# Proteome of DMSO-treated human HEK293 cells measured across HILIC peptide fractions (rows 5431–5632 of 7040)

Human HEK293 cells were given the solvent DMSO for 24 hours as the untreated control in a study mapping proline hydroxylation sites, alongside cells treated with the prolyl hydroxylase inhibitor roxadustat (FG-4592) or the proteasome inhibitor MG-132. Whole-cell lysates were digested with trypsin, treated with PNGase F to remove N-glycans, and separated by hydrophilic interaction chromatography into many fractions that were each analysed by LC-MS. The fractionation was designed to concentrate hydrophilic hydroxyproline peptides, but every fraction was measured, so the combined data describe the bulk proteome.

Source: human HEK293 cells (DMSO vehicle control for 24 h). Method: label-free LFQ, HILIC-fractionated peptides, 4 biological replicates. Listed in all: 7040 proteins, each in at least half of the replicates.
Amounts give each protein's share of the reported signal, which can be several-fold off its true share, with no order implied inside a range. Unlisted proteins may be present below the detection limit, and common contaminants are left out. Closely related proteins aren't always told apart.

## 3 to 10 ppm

| Gene name | Protein |
| --- | --- |
| AFTPH | Aftiphilin |
| AGO1 | Protein argonaute-1 |
| AGPAT5 | 1-acyl-sn-glycerol-3-phosphate acyltransferase epsilon |
| AKT2 | RAC-beta serine/threonine-protein kinase |
| ALAS1 | 5-aminolevulinate synthase, non-specific, mitochondrial |
| ALG2 | Alpha-1,3/1,6-mannosyltransferase ALG2 |
| ALG3 | Dol-P-Man:Man(5)GlcNAc(2)-PP-Dol alpha-1,3-mannosyltransferase |
| ALG8 | Dolichyl pyrophosphate Glc1Man9GlcNAc2 alpha-1,3-glucosyltransferase |
| ANAPC16 | Anaphase-promoting complex subunit 16 |
| ANKRD13A | Ankyrin repeat domain-containing protein 13A |
| ANKRD40 | Ankyrin repeat domain-containing protein 40 |
| ARHGEF11 | Rho guanine nucleotide exchange factor 11 |
| ASPM | Abnormal spindle-like microcephaly-associated protein |
| ATF2 | Cyclic AMP-dependent transcription factor ATF-2 |
| BAP1 | Ubiquitin carboxyl-terminal hydrolase BAP1 |
| BCL9 | B-cell CLL/lymphoma 9 protein |
| BECN1 | Beclin-1 |
| BIN3 | Bridging integrator 3 |
| BIRC5 | Baculoviral IAP repeat-containing protein 5 |
| BLTP2 | Bridge-like lipid transfer protein family member 2 |
| BMP2K | BMP-2-inducible protein kinase |
| BRWD1 | Bromodomain and WD repeat-containing protein 1 |
| BTBD2 | BTB/POZ domain-containing protein 2 |
| BTN2A1 | Butyrophilin subfamily 2 member A1 |
| C11orf68 | UPF0696 protein C11orf68 |
| CAMKK2 | Calcium/calmodulin-dependent protein kinase kinase 2 |
| CASP8AP2 | CASP8-associated protein 2 |
| CAV1 | Caveolin-1 |
| CBX4 | E3 SUMO-protein ligase CBX4 |
| CCDC138 | Coiled-coil domain-containing protein 138 |
| CCDC32 | Coiled-coil domain-containing protein 32 |
| CCDC9 | Coiled-coil domain-containing protein 9 |
| CCNDBP1 | Cyclin-D1-binding protein 1 |
| CCP110 | Centriolar coiled-coil protein of 110 kDa |
| CD320 | CD320 antigen |
| CDC25C | M-phase inducer phosphatase 3 |
| CDC42EP1 | Cdc42 effector protein 1 |
| CEMIP2 | Cell surface hyaluronidase CEMIP2 |
| CEP164 | Centrosomal protein of 164 kDa |
| CFAP97 | Cilia- and flagella-associated protein 97 |
| CHD6 | Chromodomain-helicase-DNA-binding protein 6 |
| CLCN7 | H(+)/Cl(-) exchange transporter 7 |
| CNOT6 | CCR4-NOT transcription complex subunit 6 |
| CNOT8 | CCR4-NOT transcription complex subunit 8 |
| COG3 | Conserved oligomeric Golgi complex subunit 3 |
| COLEC12 | Collectin-12 |
| COMMD6 | COMM domain-containing protein 6 |
| COQ8B | Atypical kinase COQ8B, mitochondrial |
| CPT1A | Carnitine O-palmitoyltransferase 1, liver isoform |
| CTDNEP1 | CTD nuclear envelope phosphatase 1 |
| DERPC | Decreased expression in renal and prostate cancer protein |
| DOCK1 | Dedicator of cytokinesis protein 1 |
| DOP1A | Protein DOP1A |
| DOP1B | Protein DOP1B |
| DPH1 | 2-(3-amino-3-carboxypropyl)histidine synthase subunit 1 |
| DPYSL4 | Dihydropyrimidinase-related protein 4 |
| DVL1/DVL1P1 | Segment polarity protein dishevelled homolog DVL-1 |
| DYNC2H1 | Cytoplasmic dynein 2 heavy chain 1 |
| ECE1 | Endothelin-converting enzyme 1 |
| EEF2K | Eukaryotic elongation factor 2 kinase |
| ELF1 | ETS-related transcription factor Elf-1 |
| ELF2 | ETS-related transcription factor Elf-2 |
| ELL | RNA polymerase II elongation factor ELL |
| EMSY | BRCA2-interacting transcriptional repressor EMSY |
| EPHA3 | Ephrin type-A receptor 3 |
| ERBB2 | Receptor tyrosine-protein kinase erbB-2 |
| ERCC5 | DNA excision repair protein ERCC-5 |
| ERO1B | ERO1-like protein beta |
| EXOC6B | Exocyst complex component 6B |
| FAM111B | Serine protease FAM111B |
| FHL3 | Four and a half LIM domains protein 3 |
| FIBP | Acidic fibroblast growth factor intracellular-binding protein |
| FLYWCH1 | FLYWCH-type zinc finger-containing protein 1 |
| FRAS1 | Extracellular matrix organizing protein FRAS1 |
| GAB1 | GRB2-associated-binding protein 1 |
| GAP43 | Neuromodulin |
| GET1 | Guided entry of tail-anchored proteins factor 1 |
| GGT7 | Glutathione hydrolase 7 |
| GID4 | Glucose-induced degradation protein 4 homolog |
| GLCE | D-glucuronyl C5-epimerase |
| GLIPR2 | Golgi-associated plant pathogenesis-related protein 1 |
| GPBP1 | Vasculin |
| GPR107 | Protein GPR107 |
| HMGCR | 3-hydroxy-3-methylglutaryl-coenzyme A reductase |
| HOMER2 | Homer protein homolog 2 |
| HOXD13 | Homeobox protein Hox-D13 |
| HSF2 | Heat shock factor protein 2 |
| HTATIP2 | Protein HTATIP2 |
| INO80E | INO80 complex subunit E |
| INPP5K | Inositol polyphosphate 5-phosphatase K |
| ITM2C | Integral membrane protein 2C |
| ITPRIP | Inositol 1,4,5-trisphosphate receptor-interacting protein |
| KBTBD6 | Kelch repeat and BTB domain-containing protein 6 |
| KDM4A | Lysine-specific demethylase 4A |
| KIF18B | Kinesin-like protein KIF18B |
| KLHL11 | Kelch-like protein 11 |
| KSR1 | Kinase suppressor of Ras 1 |
| MANEA | Glycoprotein endo-alpha-1,2-mannosidase |
| MAP3K1 | Mitogen-activated protein kinase kinase kinase 1 |
| MCC | Colorectal mutant cancer protein |
| MED26 | Mediator of RNA polymerase II transcription subunit 26 |
| MED6 | Mediator of RNA polymerase II transcription subunit 6 |
| MEF2D | Myocyte-specific enhancer factor 2D |
| MGAT2 | Alpha-1,6-mannosyl-glycoprotein 2-beta-N-acetylglucosaminyltransferase |
| MIER1 | Mesoderm induction early response protein 1 |
| MPDZ | Multiple PDZ domain protein |
| MPV17L2 | Mpv17-like protein 2 |
| MRTFA | Myocardin-related transcription factor A |
| MTM1 | Myotubularin |
| MTUS1 | Microtubule-associated tumor suppressor 1 |
| NAXD | ATP-dependent (S)-NAD(P)H-hydrate dehydratase |
| NDUFB7 | NADH dehydrogenase [ubiquinone] 1 beta subcomplex subunit 7 |
| NEPRO | Nucleolus and neural progenitor protein |
| NFX1 | Transcriptional repressor NF-X1 |
| NFYB | Nuclear transcription factor Y subunit beta |
| NISCH | Nischarin |
| NPAT | Protein NPAT |
| NR2C2 | Nuclear receptor subfamily 2 group C member 2 |
| NUDT15 | Nucleotide triphosphate diphosphatase NUDT15 |
| OARD1 | ADP-ribose glycohydrolase OARD1 |
| OIP5 | Protein Mis18-beta |
| OTUD7B | OTU domain-containing protein 7B |
| PAAT | ATPase PAAT |
| PARD6B | Partitioning defective 6 homolog beta |
| PARP14 | Protein mono-ADP-ribosyltransferase PARP14 |
| PARVB | Beta-parvin |
| PAXX | Protein PAXX |
| PBXIP1 | Pre-B-cell leukemia transcription factor-interacting protein 1 |
| PCGF1 | Polycomb group RING finger protein 1 |
| PDE5A | cGMP-specific 3',5'-cyclic phosphodiesterase |
| PGK2 | Phosphoglycerate kinase 2 |
| PGS1 | CDP-diacylglycerol--glycerol-3-phosphate 3-phosphatidyltransferase, mitochondrial |
| PHKA2 | Phosphorylase b kinase regulatory subunit alpha, liver isoform |
| PHLPP1 | PH domain leucine-rich repeat-containing protein phosphatase 1 |
| PHLPP2 | PH domain leucine-rich repeat-containing protein phosphatase 2 |
| PIAS4 | E3 SUMO-protein ligase PIAS4 |
| PIK3CB | Phosphatidylinositol 4,5-bisphosphate 3-kinase catalytic subunit beta isoform |
| PJA2 | E3 ubiquitin-protein ligase Praja-2 |
| PLCB1 | 1-phosphatidylinositol 4,5-bisphosphate phosphodiesterase beta-1 |
| POLR2M | DNA-directed RNA polymerase II subunit GRINL1A |
| POLR3G | DNA-directed RNA polymerase III subunit RPC7 |
| PPIC | Peptidyl-prolyl cis-trans isomerase C |
| PPRC1 | Peroxisome proliferator-activated receptor gamma coactivator-related protein 1 |
| QPCTL | Glutaminyl-peptide cyclotransferase-like protein |
| R3HCC1L | Coiled-coil domain-containing protein R3HCC1L |
| RAB11A | Ras-related protein Rab-11A |
| RAB33B | Ras-related protein Rab-33B |
| RABIF | Guanine nucleotide exchange factor MSS4 |
| RAD1 | Cell cycle checkpoint protein RAD1 |
| RASSF7 | Ras association domain-containing protein 7 |
| RCHY1 | RING finger and CHY zinc finger domain-containing protein 1 |
| RCOR3 | REST corepressor 3 |
| REL | Proto-oncogene c-Rel |
| RIPK2 | Receptor-interacting serine/threonine-protein kinase 2 |
| RMC1 | Regulator of MON1-CCZ1 complex |
| RPAIN | RPA-interacting protein |
| SCARF2 | Scavenger receptor class F member 2 |
| SEMA4C | Semaphorin-4C |
| SENP1 | Sentrin-specific protease 1 |
| SGK3 | Serine/threonine-protein kinase Sgk3 |
| SH3BGRL2 | SH3 domain-binding glutamic acid-rich-like protein 2 |
| SIK3 | Serine/threonine-protein kinase SIK3 |
| SINHCAF | SIN3-HDAC complex-associated factor |
| SKI | Ski oncogene |
| SLC5A6 | Sodium-dependent multivitamin transporter |
| SLIT1 | Slit homolog 1 protein |
| SMYD2 | N-lysine methyltransferase SMYD2 |
| SNX8 | Sorting nexin-8 |
| SOX5 | Transcription factor SOX-5 |
| SPARC | SPARC |
| SPRYD7 | SPRY domain-containing protein 7 |
| SSR3 | Translocon-associated protein subunit gamma |
| STK33 | Serine/threonine-protein kinase 33 |
| TBC1D1 | TBC1 domain family member 1 |
| TBC1D10A | TBC1 domain family member 10A |
| TBC1D17 | TBC1 domain family member 17 |
| TBC1D22A | TBC1 domain family member 22A |
| TBC1D22B | TBC1 domain family member 22B |
| TBC1D24 | TBC1 domain family member 24 |
| TBL1X | F-box-like/WD repeat-containing protein TBL1X |
| TICRR | Treslin |
| TMEM160 | Transmembrane protein 160 |
| TOR1A | Torsin-1A |
| TOR3A | Torsin-3A |
| TRAPPC2B/TRAPPC2 | Trafficking protein particle complex subunit 2B |
| TSEN2 | tRNA-splicing endonuclease subunit Sen2 |
| TTC7B | Tetratricopeptide repeat protein 7B |
| TYW1 | S-adenosyl-L-methionine-dependent tRNA 4-demethylwyosine synthase TYW1 |
| UPP1 | Uridine phosphorylase 1 |
| USP42 | Ubiquitin carboxyl-terminal hydrolase 42 |
| VEZT | Vezatin |
| VPS37C | Vacuolar protein sorting-associated protein 37C |
| WIPF1 | WAS/WASL-interacting protein family member 1 |
| WWP1 | NEDD4-like E3 ubiquitin-protein ligase WWP1 |
| YJU2B | Probable splicing factor YJU2B |
| ZFC3H1 | Zinc finger C3H1 domain-containing protein |
| ZFPL1 | Zinc finger protein-like 1 |
| ZHX2 | Zinc fingers and homeoboxes protein 2 |
| ZHX3 | Zinc fingers and homeoboxes protein 3 |
| ZNF644 | Zinc finger protein 644 |
| ZNF674 | Zinc finger protein 674 |
| ZNHIT6 | Box C/D snoRNA protein 1 |